**Proteome of the mouse liver, pooled across four adult ages (rows 1–364 of 6556)**

Livers were taken from mice aged 4, 8, 12 and 20 months after the blood was flushed out by perfusing the heart with saline. Proteins were digested with trypsin and measured by label-free data-independent acquisition mass spectrometry. The four ages are pooled here to describe what the adult mouse liver contains.

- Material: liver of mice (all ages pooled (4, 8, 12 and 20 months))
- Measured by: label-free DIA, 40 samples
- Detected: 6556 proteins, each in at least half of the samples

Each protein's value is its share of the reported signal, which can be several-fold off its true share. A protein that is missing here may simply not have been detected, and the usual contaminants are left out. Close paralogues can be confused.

| Gene | Name | Share (ppm) |
| --- | --- | --- |
| Fabp1 | Fatty acid-binding protein, liver | 26000 |
| Sod1 | Superoxide dismutase [Cu-Zn] | 25000 |
| Cyb5a | Cytochrome b5 | 18000 |
| H2ax | Histone H2AX | 17000 |
| Hspe1 | 10 kDa heat shock protein, mitochondrial | 14000 |
| Hbb-bs | Beta-globin | 13000 |
| Cox5a | Cytochrome c oxidase subunit 5A, mitochondrial | 12000 |
| Rida | 2-iminobutanoate/2-iminopropanoate deaminase | 12000 |
| Pgrmc1 | Membrane-associated progesterone receptor component 1 | 12000 |
| Dbi | Acyl-CoA-binding protein | 12000 |
| H4c1 | Histone H4 | 10000 |
| Scp2 | Sterol carrier protein 2 | 9800 |
| H1-3 | Histone H1.3 | 9500 |
| Hba | Hemoglobin subunit alpha | 9400 |
| Cps1 | Carbamoyl-phosphate synthase [ammonia], mitochondrial | 9400 |
| Psap | Prosaposin | 8500 |
| H2bc14/H2bc9/H2bc18/… | Histone H2B type 1-M | 7600 |
| Ass1 | Argininosuccinate synthase | 7500 |
| H3-5/H3c1/H3c2/… | Histone H3.3C | 7400 |
| Bhmt | Betaine--homocysteine S-methyltransferase 1 | 7300 |
| Atp5f1d | ATP synthase F(1) complex subunit delta, mitochondrial | 7000 |
| Actb | Actin, cytoplasmic 1 | 6800 |
| Adh1 | Alcohol dehydrogenase 1 | 6800 |
| Ca3 | Carbonic anhydrase 3 | 6600 |
| Mup20 | Major urinary protein 20 | 6600 |
| Atp5pf | ATP synthase peripheral stalk subunit F6, mitochondrial | 6100 |
| Cyb5b | Cytochrome b5 type B | 6000 |
| Pdia3 | Protein disulfide-isomerase A3 | 5900 |
| Gsta3 | Glutathione S-transferase A3 | 5600 |
| Ddt | D-dopachrome decarboxylase | 5200 |
| Apoe | Apolipoprotein E | 5000 |
| Uqcrb | Cytochrome b-c1 complex subunit 7 | 5000 |
| Atp5pd | ATP synthase peripheral stalk subunit d, mitochondrial | 4900 |
| Gstm1 | Glutathione S-transferase Mu 1 | 4800 |
| Cox6b1 | Cytochrome c oxidase subunit 6B1 | 4700 |
| Mup14 | Major urinary protein 12 | 4600 |
| Aldob | Fructose-bisphosphate aldolase B | 4500 |
| Rps25 | Small ribosomal subunit protein eS25 | 4500 |
| Rplp2 | Large ribosomal subunit protein P2 | 4400 |
| Eef1a1 | Elongation factor 1-alpha 1 | 4300 |
| Ftl1 | Ferritin light chain 1 | 3900 |
| Ptms | Parathymosin | 3900 |
| Acaa2 | 3-ketoacyl-CoA thiolase, mitochondrial | 3800 |
| Rgn | Regucalcin | 3800 |
| Mgst1 | Microsomal glutathione S-transferase 1 | 3800 |
| Gstp1 | Glutathione S-transferase P 1 | 3700 |
| H1-0 | Histone H1.0 | 3600 |
| Fdx1 | Adrenodoxin, mitochondrial | 3500 |
| Txn | Thioredoxin | 3400 |
| Atox1 | Copper transport protein ATOX1 | 3400 |
| Rplp1 | Large ribosomal subunit protein P1 | 3200 |
| Atp5f1b | ATP synthase F(1) complex catalytic subunit beta, mitochondrial | 3200 |
| H1-4 | Histone H1.4 | 3100 |
| Aldh2 | Aldehyde dehydrogenase, mitochondrial | 3100 |
| Cycs | Cytochrome c, somatic | 3100 |
| Gm3839 | Glyceraldehyde-3-phosphate dehydrogenase | 3100 |
| Mup7 | Major urinary protein 7 | 3000 |
| Hmgcs2 | Hydroxymethylglutaryl-CoA synthase, mitochondrial | 3000 |
| Atp5f1a | ATP synthase F(1) complex subunit alpha, mitochondrial | 2900 |
| Ahcy | Adenosylhomocysteinase | 2900 |
| Prdx1 | Peroxiredoxin-1 | 2800 |
| Sord | Sorbitol dehydrogenase | 2800 |
| Mdh1 | Malate dehydrogenase, cytoplasmic | 2800 |
| Ttc36 | Tetratricopeptide repeat protein 36 | 2700 |
| Aldh1a1 | Aldehyde dehydrogenase 1A1 | 2700 |
| Calm3 | Calmodulin-3 | 2600 |
| Ces1f | Carboxylesterase 1F | 2500 |
| Rps27a | Ubiquitin-ribosomal protein eS31 fusion protein | 2500 |
| Eef1b | Elongation factor 1-beta | 2500 |
| Ssr1 | Translocon-associated protein subunit alpha | 2500 |
| Prdx6 | Peroxiredoxin-6 | 2500 |
| Rps21 | Small ribosomal subunit protein eS21 | 2400 |
| Tpm1 | Tropomyosin alpha-1 chain | 2300 |
| Aldh1l1 | Cytosolic 10-formyltetrahydrofolate dehydrogenase | 2300 |
| Gcsh | Glycine cleavage system H protein, mitochondrial | 2100 |
| Myl6 | Myosin light polypeptide 6 | 2100 |
| Anp32a | Acidic leucine-rich nuclear phosphoprotein 32 family member A | 2100 |
| Glud1 | Glutamate dehydrogenase 1, mitochondrial | 2100 |
| P4hb | Protein disulfide-isomerase | 2100 |
| Cat | Catalase | 2000 |
| Ndrg2 | Protein NDRG2 | 2000 |
| Arg1 | Arginase-1 | 2000 |
| Fau | Ubiquitin-like FUBI-ribosomal protein eS30 fusion protein | 2000 |
| Fbp1 | Fructose-1,6-bisphosphatase 1 | 2000 |
| Gnmt | Glycine N-methyltransferase | 2000 |
| Uqcrfs1 | Cytochrome b-c1 complex subunit Rieske, mitochondrial | 2000 |
| Hspa5 | Endoplasmic reticulum chaperone BiP | 2000 |
| Rps19 | Small ribosomal subunit protein eS19 | 1900 |
| Uqcrh | Cytochrome b-c1 complex subunit 6, mitochondrial | 1900 |
| Hpd | 4-hydroxyphenylpyruvate dioxygenase | 1900 |
| Glo1 | Lactoylglutathione lyase | 1900 |
| Hspd1 | 60 kDa heat shock protein, mitochondrial | 1900 |
| Apoa1 | Apolipoprotein A-I | 1900 |
| Otc | Ornithine transcarbamylase, mitochondrial | 1800 |
| Akr1c6 | Estradiol 17 beta-dehydrogenase 5 | 1800 |
| Idh1 | Isocitrate dehydrogenase [NADP] cytoplasmic | 1800 |
| Timm13 | Mitochondrial import inner membrane translocase subunit Tim13 | 1800 |
| Ppia | Peptidyl-prolyl cis-trans isomerase A | 1800 |
| Lrrc59 | Leucine-rich repeat-containing protein 59 | 1800 |
| Fth1 | Ferritin heavy chain | 1800 |
| Slc25a5 | ADP/ATP translocase 2 | 1700 |
| Gpx1 | Glutathione peroxidase 1 | 1700 |
| Ttr | Transthyretin | 1700 |
| Ugt1a1 | UDP-glucuronosyltransferase 1A1 | 1700 |
| Fah | Fumarylacetoacetase | 1600 |
| Cox7a2 | Cytochrome c oxidase subunit 7A2, mitochondrial | 1600 |
| Uox | Uricase | 1600 |
| Hba-a1 | Alpha globin 1 | 1600 |
| Pcbd1 | Pterin-4-alpha-carbinolamine dehydratase | 1600 |
| H2ac20/Hist2h2aa1 | Histone H2A type 2-C | 1600 |
| Krt8 | Keratin, type II cytoskeletal 8 | 1600 |
| Mat1a | S-adenosylmethionine synthase isoform type-1 | 1600 |
| Got2 | Aspartate aminotransferase, mitochondrial | 1600 |
| Pebp1 | Phosphatidylethanolamine-binding protein 1 | 1500 |
| Hmgb1 | High mobility group protein B1 | 1500 |
| Rps28 | Small ribosomal subunit protein eS28 | 1500 |
| Lamp2 | Lysosome-associated membrane glycoprotein 2 | 1500 |
| Rrbp1 | Ribosome-binding protein 1 | 1500 |
| Calr | Calreticulin | 1500 |
| Ndufab1 | Acyl carrier protein, mitochondrial | 1500 |
| Ldha | L-lactate dehydrogenase A chain | 1400 |
| Selenbp1 | Methanethiol oxidase | 1400 |
| Nherf1 | Na(+)/H(+) exchange regulatory cofactor NHE-RF1 | 1400 |
| Ces3a | Carboxylesterase 3A | 1400 |
| Rpl29 | Large ribosomal subunit protein eL29 | 1400 |
| Ndufs8 | NADH dehydrogenase [ubiquinone] iron-sulfur protein 8, mitochondrial | 1400 |
| Npm1 | Nucleophosmin | 1300 |
| Prkcsh | Glucosidase 2 subunit beta | 1300 |
| Ndufa4 | Cytochrome c oxidase subunit NDUFA4 | 1300 |
| Cox4i1 | Cytochrome c oxidase subunit 4 isoform 1, mitochondrial | 1300 |
| Immt | MICOS complex subunit Mic60 | 1300 |
| Etfb | Electron transfer flavoprotein subunit beta | 1300 |
| Mif | Macrophage migration inhibitory factor | 1300 |
| Asl | Argininosuccinate lyase | 1300 |
| Hnrnpk | Heterogeneous nuclear ribonucleoprotein K | 1300 |
| Cox5b | Cytochrome c oxidase subunit 5B, mitochondrial | 1200 |
| Eno1 | Alpha-enolase | 1200 |
| Myl12b | Myosin regulatory light chain 12B | 1200 |
| Hint1 | Adenosine 5'-monophosphoramidase HINT1 | 1200 |
| Ugt2b1 | UDP-glucuronosyltransferase | 1200 |
| Sardh | Sarcosine dehydrogenase, mitochondrial | 1200 |
| Clta | Clathrin light chain A | 1200 |
| Adk | Adenosine kinase | 1200 |
| Alb | Albumin | 1200 |
| Mtco2 | Cytochrome c oxidase subunit 2 | 1200 |
| Hspa8 | Heat shock cognate 71 kDa protein | 1200 |
| Ywhae | 14-3-3 protein epsilon | 1200 |
| Etfa | Electron transfer flavoprotein subunit alpha, mitochondrial | 1200 |
| Mlec | Malectin | 1200 |
| Hsp90ab1 | Heat shock protein HSP 90-beta | 1100 |
| C1qbp | Complement component 1 Q subcomponent-binding protein, mitochondrial | 1100 |
| Nme1 | Nucleoside diphosphate kinase A | 1100 |
| Ces1d | Carboxylesterase 1D | 1100 |
| Serbp1 | SERPINE1 mRNA-binding protein 1 | 1100 |
| Nup85 | Nuclear pore complex protein Nup85 | 1100 |
| Actg2 | Actin, gamma-enteric smooth muscle | 1100 |
| Aldh6a1 | Methylmalonate-semialdehyde/malonate-semialdehyde dehydrogenase [acylating], mitochondrial | 1100 |
| Calu | Calumenin | 1100 |
| Mdh2 | Malate dehydrogenase, mitochondrial | 1100 |
| Adh5 | Alcohol dehydrogenase class-3 | 1100 |
| Sec61b | Protein transport protein Sec61 subunit beta | 1000 |
| Mup2 | Major urinary protein 2 | 1000 |
| Glul | Glutamine synthetase | 1000 |
| Bsg | Basigin | 1000 |
| Hsp90b1 | Endoplasmin | 1000 |
| Haao | 3-hydroxyanthranilate 3,4-dioxygenase | 1000 |
| Ctsb | Cathepsin B | 1000 |
| Mrpl12 | Large ribosomal subunit protein bL12m | 1000 |
| Tpi1 | Triosephosphate isomerase | 990 |
| Rad23b | UV excision repair protein RAD23 homolog B | 990 |
| Eno3 | Beta-enolase | 990 |
| Asgr1 | Asialoglycoprotein receptor 1 | 980 |
| Tpm3 | Tropomyosin alpha-3 chain | 980 |
| Uroc1 | Urocanate hydratase | 970 |
| Acaa1b | 3-ketoacyl-CoA thiolase B, peroxisomal | 970 |
| Mtdh | Protein LYRIC | 960 |
| Prdx5 | Peroxiredoxin-5, mitochondrial | 950 |
| Serpina1d | Alpha-1-antitrypsin 1-4 | 940 |
| Psme1 | Proteasome activator complex subunit 1 | 930 |
| Rdh7 | Retinol dehydrogenase 7 | 930 |
| Pygl | Glycogen phosphorylase, liver form | 920 |
| Atp5mf | ATP synthase F(0) complex subunit f, mitochondrial | 910 |
| Timm8a1 | Mitochondrial import inner membrane translocase subunit Tim8 A | 890 |
| Apoa2 | Apolipoprotein A-II | 880 |
| Tst | Thiosulfate sulfurtransferase | 860 |
| Trap1 | Heat shock protein 75 kDa, mitochondrial | 860 |
| Hgd | Homogentisate 1,2-dioxygenase | 860 |
| Cox6c | Cytochrome c oxidase subunit 6C | 850 |
| Pgk1 | Phosphoglycerate kinase 1 | 850 |
| Rpl19 | Large ribosomal subunit protein eL19 | 840 |
| Sdhb | Succinate dehydrogenase [ubiquinone] iron-sulfur subunit, mitochondrial | 840 |
| Tbca | Tubulin-specific chaperone A | 840 |
| Inmt | Indolethylamine N-methyltransferase | 840 |
| Ubqln1 | Ubiquilin-1 | 830 |
| Hadh | Hydroxyacyl-coenzyme A dehydrogenase, mitochondrial | 830 |
| Ak2 | Adenylate kinase 2, mitochondrial | 830 |
| Ndufa7 | NADH dehydrogenase [ubiquinone] 1 alpha subcomplex subunit 7 | 830 |
| Ces2a | Pyrethroid hydrolase Ces2a | 820 |
| Eef1d | Elongation factor 1-delta | 810 |
| Rps12 | Small ribosomal subunit protein eS12 | 810 |
| Mycbp | c-Myc-binding protein | 800 |
| Cyp2e1 | Cytochrome P450 2E1 | 790 |
| Acox1 | Peroxisomal acyl-coenzyme A oxidase 1 | 780 |
| Gstz1 | Maleylacetoacetate isomerase | 770 |
| Sod2 | Superoxide dismutase [Mn], mitochondrial | 770 |
| Cnpy2 | Protein canopy homolog 2 | 760 |
| H1-5 | Histone H1.5 | 760 |
| Pc | Pyruvate carboxylase, mitochondrial | 750 |
| Ehhadh | Peroxisomal bifunctional enzyme | 750 |
| Hnrnpab | Heterogeneous nuclear ribonucleoprotein A/B | 750 |
| Acadl | Long-chain specific acyl-CoA dehydrogenase, mitochondrial | 750 |
| Atp5o | ATP synthase subunit O, mitochondrial | 740 |
| Acat1 | Acetyl-CoA acetyltransferase, mitochondrial | 740 |
| Cltb | Clathrin light chain B | 730 |
| Fabp5 | Fatty acid-binding protein 5 | 730 |
| Ugt2b17 | UDP-glucuronosyltransferase 2B17 | 730 |
| Eif5a | Eukaryotic translation initiation factor 5A-1 | 730 |
| Aldh4a1 | Delta-1-pyrroline-5-carboxylate dehydrogenase, mitochondrial | 720 |
| Qdpr | Dihydropteridine reductase | 720 |
| Ephx2 | Bifunctional epoxide hydrolase 2 | 720 |
| Cyp2d26 | Cytochrome P450 2D26 | 720 |
| Cdv3 | Protein CDV3 | 720 |
| Fus | RNA-binding protein FUS | 720 |
| Scarb2 | Lysosome membrane protein 2 | 720 |
| Ndufs6 | NADH dehydrogenase [ubiquinone] iron-sulfur protein 6, mitochondrial | 720 |
| Nucks1 | Nuclear ubiquitous casein and cyclin-dependent kinase substrate 1 | 720 |
| Eif4b | Eukaryotic translation initiation factor 4B | 710 |
| Rps5 | Small ribosomal subunit protein uS7 | 710 |
| Hadha | Trifunctional enzyme subunit alpha, mitochondrial | 710 |
| Fam136a | Protein FAM136A | 700 |
| Gstt1 | Glutathione S-transferase theta-1 | 700 |
| Rpl36 | Large ribosomal subunit protein eL36 | 700 |
| Tpt1 | Translationally-controlled tumor protein | 690 |
| Rps18 | Small ribosomal subunit protein uS13 | 680 |
| Pdia6 | Protein disulfide-isomerase A6 | 680 |
| Tkt | Transketolase | 680 |
| Tbc1d8b | TBC1 domain family member 8B | 670 |
| Gapdh | Glyceraldehyde-3-phosphate dehydrogenase | 670 |
| Ahnak | AHNAK nucleoprotein (desmoyokin) | 670 |
| Urah | 5-hydroxyisourate hydrolase | 670 |
| Cth | Cystathionine gamma-lyase | 670 |
| Tubb4b | Tubulin beta-4B chain | 660 |
| Ncl | Nucleolin | 660 |
| Tuba1c | Tubulin alpha-1C chain | 660 |
| Manf | Mesencephalic astrocyte-derived neurotrophic factor | 660 |
| Acsl1 | Long-chain-fatty-acid--CoA ligase 1 | 660 |
| Canx | Calnexin | 660 |
| Nucb1 | Nucleobindin-1 | 650 |
| Lasp1 | LIM and SH3 domain protein 1 | 650 |
| Ndufs4 | NADH dehydrogenase [ubiquinone] iron-sulfur protein 4, mitochondrial | 640 |
| Rpl35 | Large ribosomal subunit protein uL29 | 640 |
| Pls3 | Plastin-3 | 640 |
| Atp5me | ATP synthase F(0) complex subunit e, mitochondrial | 640 |
| Chchd2 | Coiled-coil-helix-coiled-coil-helix domain-containing protein 2 | 640 |
| Hsd11b1 | 11-beta-hydroxysteroid dehydrogenase 1 | 630 |
| Bdh1 | D-beta-hydroxybutyrate dehydrogenase, mitochondrial | 630 |
| Akr1e2 | 1,5-anhydro-D-fructose reductase | 630 |
| Sumo2 | Small ubiquitin-related modifier 2 | 620 |
| Hadhb | Trifunctional enzyme subunit beta, mitochondrial | 610 |
| Atp5f1c | ATP synthase F(1) complex subunit gamma, mitochondrial | 610 |
| Fkbp3 | Peptidyl-prolyl cis-trans isomerase FKBP3 | 600 |
| Serpinb1a | Leukocyte elastase inhibitor A | 600 |
| Cox6a1 | Cytochrome c oxidase subunit 6A1, mitochondrial | 600 |
| Acsm1 | Acyl-coenzyme A synthetase ACSM1, mitochondrial | 600 |
| Fmo5 | Flavin-containing monooxygenase 5 | 600 |
| Hnrnpd | Heterogeneous nuclear ribonucleoprotein D0 | 590 |
| Decr1 | 2,4-dienoyl-CoA reductase [(3E)-enoyl-CoA-producing], mitochondrial | 590 |
| Acat2 | Acetyl-CoA acetyltransferase, cytosolic | 590 |
| H2-D1 | H-2 class I histocompatibility antigen, D-B alpha chain | 590 |
| Btf3l4 | Transcription factor BTF3 homolog 4 | 590 |
| Hspa9 | Stress-70 protein, mitochondrial | 590 |
| Gpd1 | Glycerol-3-phosphate dehydrogenase [NAD(+)], cytoplasmic | 590 |
| Ces2e | Pyrethroid hydrolase Ces2e | 590 |
| Cttn | Src substrate cortactin | 590 |
| Rpl39 | Large ribosomal subunit protein eL39 | 580 |
| Eef2 | Elongation factor 2 | 580 |
| Macroh2a1 | Core histone macro-H2A.1 | 580 |
| Hdgf | Hepatoma-derived growth factor | 580 |
| Gcdh | Glutaryl-CoA dehydrogenase, mitochondrial | 580 |
| Rpl12 | Large ribosomal subunit protein uL11 | 570 |
| Hnrnpa2b1 | Heterogeneous nuclear ribonucleoproteins A2/B1 | 570 |
| Park7 | Parkinson disease protein 7 homolog | 570 |
| Rpl6 | Large ribosomal subunit protein eL6 | 570 |
| Ybx1 | Y-box-binding protein 1 | 570 |
| Oat | Ornithine aminotransferase, mitochondrial | 560 |
| Sec14l2 | SEC14-like protein 2 | 560 |
| Tagln2 | Transgelin-2 | 560 |
| Got1 | Aspartate aminotransferase, cytoplasmic | 560 |
| Ak3 | GTP:AMP phosphotransferase AK3, mitochondrial | 560 |
| Rpl13 | Large ribosomal subunit protein eL13 | 550 |
| Ptges3 | Prostaglandin E synthase 3 | 550 |
| Rps9 | Small ribosomal subunit protein uS4 | 550 |
| Ndufb1 | NADH dehydrogenase [ubiquinone] 1 beta subcomplex subunit 1 | 550 |
| Khsrp | Far upstream element-binding protein 2 | 550 |
| Abhd14b | Putative protein-lysine deacylase ABHD14B | 550 |
| Nipsnap1 | Protein NipSnap homolog 1 | 550 |
| Pah | Phenylalanine-4-hydroxylase | 540 |
| H1-2 | Histone H1.2 | 540 |
| Stip1 | Stress-induced-phosphoprotein 1 | 540 |
| Dmgdh | Dimethylglycine dehydrogenase, mitochondrial | 540 |
| Caprin1 | Caprin-1 | 540 |
| Tkfc | Triokinase/FMN cyclase | 540 |
| Suclg1 | Succinate--CoA ligase [ADP/GDP-forming] subunit alpha, mitochondrial | 530 |
| Rpl8 | Large ribosomal subunit protein uL2 | 530 |
| Akr1d1 | Aldo-keto reductase family 1 member D1 | 530 |
| Stbd1 | Starch-binding domain-containing protein 1 | 530 |
| Pfn1 | Profilin-1 | 530 |
| Cuta | Protein CutA | 520 |
| Rpl27a | Large ribosomal subunit protein uL15 | 520 |
| Cyb5r3 | NADH-cytochrome b5 reductase 3 | 520 |
| Cyp2f2 | Cytochrome P450 2F2 | 520 |
| Apoc1 | Apolipoprotein C-I | 520 |
| Pabpc1 | Polyadenylate-binding protein 1 | 520 |
| Echs1 | Enoyl-CoA hydratase, mitochondrial | 520 |
| Acadm | Medium-chain specific acyl-CoA dehydrogenase, mitochondrial | 520 |
| Rpsa | Small ribosomal subunit protein uS2 | 520 |
| Cyp2c50 | Cytochrome P450 2C50 | 510 |
| Pnpo | Pyridoxine-5'-phosphate oxidase | 510 |
| Ugt2a3 | UDP-glucuronosyltransferase 2A3 | 510 |
| Cnbp | CCHC-type zinc finger nucleic acid binding protein | 510 |
| Rps26 | Small ribosomal subunit protein eS26 | 510 |
| Naca | Nascent polypeptide-associated complex subunit alpha, muscle-specific form | 510 |
| Lipa | Lysosomal acid lipase/cholesteryl ester hydrolase | 500 |
| Atp5f1e | ATP synthase F(1) complex subunit epsilon, mitochondrial | 500 |
| Gfer | FAD-linked sulfhydryl oxidase ALR | 500 |
| Aldh7a1 | Alpha-aminoadipic semialdehyde dehydrogenase | 500 |
| Ceacam1 | Cell adhesion molecule CEACAM1 | 500 |
| Serpinc1 | Antithrombin-III | 500 |
| Rps14 | Small ribosomal subunit protein uS11 | 490 |
| Uqcrc2 | Cytochrome b-c1 complex subunit 2, mitochondrial | 490 |
| Hmgn5 | High mobility group nucleosome-binding domain-containing protein 5 | 490 |
| Pex14 | Peroxisomal membrane protein PEX14 | 490 |
| Krt18 | Keratin, type I cytoskeletal 18 | 490 |
| Acads | Short-chain specific acyl-CoA dehydrogenase, mitochondrial | 490 |
| Lcp1 | Plastin-2 | 490 |
| Rpl23a | Large ribosomal subunit protein uL23 | 490 |
| Rps3 | Small ribosomal subunit protein uS3 | 490 |
| Khk | Ketohexokinase | 480 |
| Fasn | Fatty acid synthase | 480 |
| Ube2l3 | Ubiquitin-conjugating enzyme E2 L3 | 480 |
| Rps4x | Small ribosomal subunit protein eS4 | 480 |
| Maob | Amine oxidase [flavin-containing] B | 480 |
| Erc1 | ELKS/Rab6-interacting/CAST family member 1 | 480 |
| Acsf2 | Medium-chain acyl-CoA ligase ACSF2, mitochondrial | 470 |
| Txndc17 | Thioredoxin domain-containing protein 17 | 470 |
| Sult1a1 | Sulfotransferase 1A1 | 470 |
| Rpl31 | Large ribosomal subunit protein eL31 | 470 |
| Cisd1 | CDGSH iron-sulfur domain-containing protein 1 | 470 |
| Rps6 | Small ribosomal subunit protein eS6 | 470 |
| Lap3 | Cytosol aminopeptidase | 470 |
| Aass | Alpha-aminoadipic semialdehyde synthase, mitochondrial | 470 |
| Prdx3 | Thioredoxin-dependent peroxide reductase, mitochondrial | 470 |
| Pbld1 | Phenazine biosynthesis-like domain-containing protein 1 | 460 |
| Agxt | Alanine--glyoxylate aminotransferase | 460 |
| Rpl3 | Large ribosomal subunit protein uL3 | 460 |
| Blvrb | Flavin reductase (NADPH) | 460 |
| Acbd5 | Acyl-CoA-binding domain-containing protein 5 | 450 |
| Fh | Fumarate hydratase, mitochondrial | 450 |
| Acat3 | Acetyl-Coenzyme A acetyltransferase 3 | 450 |
| Aldh9a1 | 4-trimethylaminobutyraldehyde dehydrogenase | 450 |
| Cyp2g1 | Cytochrome P450 | 450 |
| Hmgcl | Hydroxymethylglutaryl-CoA lyase, mitochondrial | 450 |
| Ranbp1 | Ran-specific GTPase-activating protein | 440 |
| Uqcr10 | Cytochrome b-c1 complex subunit 9 | 440 |

Hepatocyte functions are well represented: fatty acid binding and transport (Fabp1, Scp2, Dbi), the urea cycle enzymes Cps1 and Ass1, methionine recycling by Bhmt, and the fructose-metabolising aldolase Aldob. Major urinary proteins, which mouse liver secretes in large amounts, also rank high. Haemoglobin chains remain prominent despite perfusion.